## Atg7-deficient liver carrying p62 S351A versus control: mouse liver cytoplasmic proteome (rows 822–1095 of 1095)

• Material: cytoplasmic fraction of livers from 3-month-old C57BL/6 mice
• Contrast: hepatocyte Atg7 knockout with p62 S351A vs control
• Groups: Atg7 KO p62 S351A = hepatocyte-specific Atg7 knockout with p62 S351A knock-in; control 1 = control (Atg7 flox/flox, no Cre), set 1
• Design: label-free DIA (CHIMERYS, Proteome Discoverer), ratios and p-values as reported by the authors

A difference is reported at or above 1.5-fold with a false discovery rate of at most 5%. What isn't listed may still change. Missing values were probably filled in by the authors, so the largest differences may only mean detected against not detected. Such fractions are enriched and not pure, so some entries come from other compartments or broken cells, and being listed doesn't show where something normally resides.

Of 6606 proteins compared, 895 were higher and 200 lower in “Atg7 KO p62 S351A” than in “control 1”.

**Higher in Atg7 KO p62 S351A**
• Ube4b: 2×
• Mocos: 2×
• Tmpo: 2×
• Hsd17b4: 2×
• Abcd1: 2×
• Pak2: 2×
• Chid1: 2×
• Clptm1l: 2×
• Alg3: 2×
• Gyg1: 2×
• Chmp5: 2×
• Aplp2: 2×
• Hk1: 2×
• Pigk: 2×
• Adprh: 2×
• Mtmr9: 2×
• Myo1c: 2×
• Tor1aip1: 2×
• Ehd4: 2×
• Gsk3b: 2×
• Ngly1: 2×
• Atp2b4: 1.9×
• Pigt: 1.9×
• Hpcal1: 1.9×
• Eml2: 1.9×
• Nudt5: 1.9×
• Mtap: 1.9×
• Apoa4: 1.9×
• Ubxn4: 1.9×
• Pigu: 1.9×
• Tmem259: 1.9×
• Dhrs7b: 1.9×
• Rab3gap2: 1.9×
• Edem3: 1.9×
• Dnajb9: 1.9×
• Focad: 1.9×
• Ppp2r2a: 1.9×
• Plin3: 1.9×
• Tm9sf4: 1.9×
• Hsd17b7: 1.9×
• Nagk: 1.9×
• Slc39a7: 1.9×
• Bag6: 1.9×
• Appl1: 1.9×
• Myh1: 1.9×
• Prpsap2: 1.9×
• Cog1: 1.9×
• Psmg2: 1.9×
• Pepd: 1.9×
• Snx7: 1.9×
• Psme1: 1.9×
• Abcc3: 1.9×
• Odr4: 1.9×
• Ubqln4: 1.9×
• Tsg101: 1.9×
• Ywhaz: 1.9×
• Tns1: 1.9×
• Use1: 1.9×
• Pef1: 1.9×
• Lancl2: 1.9×
• Pde3b: 1.9×
• Arfgef1: 1.9×
• Acaca: 1.9×
• Nsfl1c: 1.9×
• Napg: 1.9×
• Alcam: 1.9×
• Chmp6: 1.9×
• Pdxdc1: 1.9×
• Trappc6b: 1.9×
• Atp2a2: 1.9×
• Gbe1: 1.9×
• Sar1b: 1.9×
• Anapc2: 1.9×
• Babam1: 1.8×
• Zw10: 1.8×
• Map4: 1.8×
• Fscn1: 1.8×
• Ubqln1: 1.8×
• Ppp4r3b: 1.8×
• Aip: 1.8×
• Gnai2: 1.8×
• Atg2a: 1.8×
• Tpm1: 1.8×
• Cst3: 1.8×
• Heatr5a: 1.8×
• Rab6a: 1.8×
• Ganab: 1.8×
• Decr2: 1.8×
• Arpin: 1.8×
• Cog2: 1.8×
• Tlcd4: 1.8×
• Fkbp1a: 1.8×
• Ubac1: 1.8×
• Asah1: 1.8×
• Daglb: 1.8×
• Apoa1: 1.8×
• Golga5: 1.8×
• Myo6: 1.8×
• Dctn4: 1.8×
• Lrba: 1.8×
• Stx7: 1.8×
• Lpcat3: 1.8×
• Cyb5r3: 1.8×
• Pcyox1: 1.8×
• Mpi: 1.8×
• Yif1a: 1.8×
• Calu: 1.8×
• Scfd1: 1.8×
• Man2a1: 1.8×
• Amacr: 1.8×
• Abhd16a: 1.8×
• Amdhd2: 1.8×
• Psmd5: 1.8×
• Bcap31: 1.8×
• Dcaf8: 1.8×
• Tmem38b: 1.8×
• Lgals3bp: 1.8×
• Actbl2: 1.8×
• Ube2j1: 1.8×
• Atp6v1c1: 1.8×
• Psme2: 1.8×
• Atp6v1a: 1.8×
• Cnpy2: 1.7×
• Sirt5: 1.7×
• Pcm1: 1.7×
• Hnmt: 1.7×
• Fam91a1: 1.7×
• Ttll12: 1.7×
• Itih1: 1.7×
• Pla2g6: 1.7×
• Dctn1: 1.7×
• Tvp23b: 1.7×
• Git2: 1.7×
• Alg11: 1.7×
• Elp2: 1.7×
• F9: 1.7×
• Necap1: 1.7×
• Vcpip1: 1.7×
• Pfdn2: 1.7×
• Alg9: 1.7×
• Pik3r4: 1.7×
• Gpx4: 1.7×
• Txnl1: 1.7×
• Sec22b: 1.7×
• Tmed10: 1.7×
• Ehhadh: 1.7×
• Ivns1abp: 1.7×
• Vta1: 1.7×
• Flii: 1.7×
• Rtn3: 1.7×
• Bnip1: 1.7×
• Atox1: 1.7×
• Get3: 1.7×
• Mms19: 1.7×
• Ctsd: 1.7×
• Prkcsh: 1.7×
• Cog3: 1.7×
• Myl6: 1.7×
• Retreg2: 1.7×
• Cyb5a: 1.7×
• Prmt1: 1.7×
• Prdx4: 1.7×
• Znfx1: 1.7×
• Sae1: 1.7×
• Osbp: 1.7×
• Cyp2d10: 1.7×
• Gars1: 1.7×
• Cnpy3: 1.7×
• Pcmt1: 1.7×
• Ttr: 1.7×
• Ipo7: 1.7×
• Rdh14: 1.7×
• Gpld1: 1.7×
• Vps33a: 1.7×
• Derl2: 1.7×
• Inpp1: 1.7×
• Dpm1: 1.7×
• Xdh: 1.7×
• Cog4: 1.7×
• Eif2d: 1.7×
• Nudcd2: 1.7×
• Nisch: 1.7×
• P4hb: 1.7×
• Pfkl: 1.7×
• Raf1: 1.7×
• Ywhah: 1.7×
• Chmp7: 1.7×
• Impa1: 1.6×
• Snap29: 1.6×
• H2-Q10: 1.6×
• Tpm3: 1.6×
• Ubfd1: 1.6×
• Tmed5: 1.6×
• Abraxas2: 1.6×
• Pex1: 1.6×
• Vmp1: 1.6×
• Clasp1: 1.6×
• Smad2: 1.6×
• Psmb4: 1.6×
• Jmjd8: 1.6×
• Kif5b: 1.6×
• Uba6: 1.6×
• Ranbp9: 1.6×
• Serpind1: 1.6×
• Tubb5: 1.6×
• Pin1: 1.6×
• Dtymk: 1.6×
• Asph: 1.6×
• Atic: 1.6×
• Psmd10: 1.6×
• Ahcyl1: 1.6×
• Rab18: 1.6×
• Tmem129: 1.6×
• Cfl1: 1.6×
• Brox: 1.6×
• Klhdc4: 1.6×
• Zpr1: 1.6×
• Usp5: 1.6×
• Dst: 1.6×
• Ruvbl1: 1.6×
• Cfb: 1.6×
• Stx5: 1.6×
• Adsl: 1.6×
• Acsl5: 1.6×
• Rab32: 1.6×
• Atxn2l: 1.6×
• Rab3gap1: 1.6×
• Ube4a: 1.6×
• Rheb: 1.6×
• Nap1l4: 1.6×
• Tut7: 1.6×
• Psmb2: 1.6×
• Csk: 1.6×
• Esd: 1.6×
• Myl12b: 1.6×
• Wars1: 1.6×
• Lrrc47: 1.6×
• Psma7: 1.6×
• Nucb1: 1.6×
• Eif2b1: 1.6×
• Rhoa: 1.6×
• Gfpt1: 1.5×
• Tmed4: 1.5×
• L3hypdh: 1.5×
• Selenot: 1.5×
• Hspbp1: 1.5×
• Kpnb1: 1.5×
• Lrrfip1: 1.5×
• Q9CYI0 Protein Njmu-R1: 1.5×
• Actr1a: 1.5×
• Scfd2: 1.5×
• Prdx3: 1.5×
• Ppm1f: 1.5×
• Tmed9: 1.5×
• Actb: 1.5×
• Babam2: 1.5×
• Ppib: 1.5×
• Dctn2: 1.5×
• Nadsyn1: 1.5×
• Pi4k2a: 1.5×
• Tpk1: 1.5×
• Psma2: 1.5×
• Cdk5: 1.5×
• Ube2f: 1.5×
• Dolk: 1.5×
• Eif6: 1.5×
• Huwe1: 1.5×
• Ppp1r7: 1.5×
• Psmb3: 1.5×
• Ifi35: 1.5×
• Pdia4: 1.5×
• Fam114a2: 1.5×
• Nudcd1: 1.5×
• Slc35b1: 1.5×